== Chromatin-associated partners of endogenously tagged Morc3 in mouse embryonic stem cells ==

Morc3 is a GHKL-type ATPase of the MORC family that helps keep endogenous retroviruses silent in mouse embryonic stem cells. Here a 3xFLAG tag was knocked into the endogenous Morc3 gene, and cells were formaldehyde-crosslinked before the tagged protein was immunoprecipitated from sheared chromatin with an anti-FLAG antibody (RIME). Untagged wild-type cells processed the same way serve as the background control. Because chromatin is crosslinked, the co-purifying proteins include direct partners as well as proteins bridged through DNA or RNA.

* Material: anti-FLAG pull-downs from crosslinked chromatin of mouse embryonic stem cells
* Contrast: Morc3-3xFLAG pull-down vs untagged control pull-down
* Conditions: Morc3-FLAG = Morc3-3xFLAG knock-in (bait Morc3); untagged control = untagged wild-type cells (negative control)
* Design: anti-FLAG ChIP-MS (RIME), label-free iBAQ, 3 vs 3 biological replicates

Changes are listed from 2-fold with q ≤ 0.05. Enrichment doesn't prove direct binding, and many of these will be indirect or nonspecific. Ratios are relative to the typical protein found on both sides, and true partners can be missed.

Of 283 proteins compared, 117 were enriched.

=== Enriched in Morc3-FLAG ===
* Sumo2: 140×, 3/3 agree, q=2e-05
* Mcm3: 66×, 3/3 agree, q=2e-05
* Morc3: 42×, 3/3 agree, q=0.002
* Trim28: 37×, 3/3 agree, q=2e-05
* Trim33: 32×, 3/3 agree, q=0.0006
* Hnrnpd: 15×, 3/3 agree, q=0.0006
* Sarnp: 13×, 3/3 agree, q=0.0006
* Cbx3: 11×, 3/3 agree, q=0.0003
* Nono: 11×, 3/3 agree, q=0.002
* Cbx1: 9.6×, 3/3 agree, q=0.0006
* Ik: 9.5×, 3/3 agree, q=0.02
* Set: 9.3×, 3/3 agree, q=0.002
* Hnrnpab: 7.9×, 3/3 agree, q=0.002
* Khsrp: 7.6×, 3/3 agree, q=0.002
* Ptbp1: 6.9×, 3/3 agree, q=0.003
* Ddx39a: 6.9×, 3/3 agree, q=0.05
* Hmgb2: 6.8×, 3/3 agree, q=0.001
* Sfpq: 6.4×, 3/3 agree, q=0.003
* Mcm5: 5.9×, 3/3 agree, q=0.004
* Numa1: 5.9×, 3/3 agree, q=0.004
* Hnrnpl: 5.5×, 3/3 agree, q=0.007
* Hnrnpk: 5.3×, 3/3 agree, q=0.004
* Supt16h: 5.2×, 3/3 agree, q=0.008
* Pabpn1: 5.1×, 3/3 agree, q=0.006
* Hnrnpc: 4.9×, 3/3 agree, q=0.006
* Ddx5: 4.7×, 3/3 agree, q=0.01
* Tardbp: 4.7×, 3/3 agree, q=0.04
* Cct6a: 4.4×, 3/3 agree, q=0.007
* Hnrnpu: 4.3×, 3/3 agree, q=0.004
* Hspb1: 4.2×, 3/3 agree, q=0.01
* Smc2: 4.1×, 3/3 agree, q=0.04
* Matr3: 3.9×, 3/3 agree, q=0.05
* Ddx1: 3.7×, 3/3 agree, q=0.05
* Hnrnpa1: 3.7×, 3/3 agree, q=0.02
* Emc8: 3.5×, 3/3 agree, q=0.02
* Gapdh: 3.4×, 3/3 agree, q=0.008
* Rpl32: 3.3×, 3/3 agree, q=0.05
* Pa2g4: 3.3×, 3/3 agree, q=0.02
* Hnrnpf: 3.2×, 3/3 agree, q=0.009
* Tkt: 3.1×, 3/3 agree, q=0.02
* Hnrnpa2b1: 3.1×, 3/3 agree, q=0.03
* Cfl1: 3×, 3/3 agree, q=0.02
* Hnrnpa3: 3×, 3/3 agree, q=0.01
* Rack1: 2.9×, 3/3 agree, q=0.05
* H1-5: 2.7×, 3/3 agree, q=0.05
* Hnrnph1/Hnrnph2: 2.2×, 3/3 agree, q=0.04
* Srsf2: 2.1×, 3/3 agree, q=0.05

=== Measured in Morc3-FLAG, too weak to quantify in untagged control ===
* Dynll1: 3/3 replicates
* Sumo1: 3/3 replicates
* Sumo3: 3/3 replicates
* Rbbp4: 3/3 replicates
* Cfdp1: 3/3 replicates
* Tcea1: 3/3 replicates
* Anp32e: 3/3 replicates
* Srsf3: 3/3 replicates
* Cbx5: 3/3 replicates
* Sall4: 3/3 replicates
* Anp32b: 3/3 replicates
* Dnajc8: 3/3 replicates
* Prpf19: 3/3 replicates
* Dnaja1: 3/3 replicates
* Resf1: 3/3 replicates
* Ube2i: 3/3 replicates
* Rpl38: 3/3 replicates
* Snrpd2: 3/3 replicates
* Hnrnpdl: 3/3 replicates
* Rcc2: 3/3 replicates
* Ptma: 3/3 replicates
* Pin1: 3/3 replicates
* Atox1: 3/3 replicates
* Rbbp7: 3/3 replicates
* Smndc1: 3/3 replicates
* Glrx3: 3/3 replicates
* Ruvbl2: 3/3 replicates
* Rnf2: 3/3 replicates
* Cdc5l: 3/3 replicates
* Ptges3: 3/3 replicates
* Dnaja2: 3/3 replicates
* Brd4: 3/3 replicates
* Rpa1: 3/3 replicates
* Ctbp2/Ctbp1: 3/3 replicates
* Hells: 3/3 replicates
* Uhrf1: 3/3 replicates
* Pspc1: 3/3 replicates
* Cwc15: 3/3 replicates
* Msh2: 3/3 replicates
* Eloc: 3/3 replicates
* Ubtf: 3/3 replicates
* Ubxn1: 3/3 replicates
* Znf281: 3/3 replicates
* Sfr1: 3/3 replicates
* Tpt1: 3/3 replicates
* Atf1/Creb1: 3/3 replicates
* Gatad2a: 3/3 replicates
* Snw1: 3/3 replicates
* Dis3: 3/3 replicates
* Eif4a3: 3/3 replicates
* Prmt1: 3/3 replicates
* Rbm8a: 3/3 replicates
* Alyref2/Alyref: 3/3 replicates
* Dstn: 3/3 replicates
* Frg1: 3/3 replicates
* Bub3: 3/3 replicates
* Fen1: 3/3 replicates
* Spag7: 3/3 replicates
* Mcm2: 3/3 replicates
* Tra2b: 3/3 replicates
* Dppa4: 3/3 replicates
* Smarcc1: 3/3 replicates
* Pcnp: 3/3 replicates
* Snrnp70: 3/3 replicates
* Esrrb: 3/3 replicates
* Tpx2: 3/3 replicates
* Rybp: 3/3 replicates
* Wdhd1: 3/3 replicates
* Smarca5: 3/3 replicates
* Brd2: 3/3 replicates

Several heterochromatin and retrovirus-silencing factors co-purify with Morc3, including Trim28, Trim33 and the HP1 proteins Cbx1, Cbx3 and Cbx5. Sumo1, Sumo2 and Sumo3 are strongly enriched, which fits the heavy SUMOylation of Morc3 itself. Many hnRNPs and other RNA-binding proteins also appear, some of which may be bridged through nucleic acid in the crosslinked chromatin.